Probable eukaryotic translation initiation factor 3 subunit J (SPAC3A12.13c), Schizosaccharomyces pombe

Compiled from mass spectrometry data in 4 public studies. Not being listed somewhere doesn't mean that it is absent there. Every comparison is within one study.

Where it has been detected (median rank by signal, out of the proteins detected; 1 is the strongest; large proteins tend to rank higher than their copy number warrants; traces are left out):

cultured cells | no. 1200 of 2400 (3 studies, 950 to 1400)

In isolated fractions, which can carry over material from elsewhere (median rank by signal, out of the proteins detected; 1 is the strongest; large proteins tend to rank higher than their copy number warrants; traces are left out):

cultured cells, culture medium | no. 430 of 2800 (1 study)

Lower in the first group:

phosphate starvation for 12 h vs phosphate-replete medium, in culture medium of Schizosaccharomyces pombe cells grown in defined synthetic medium for 12 h: 3× (n=3)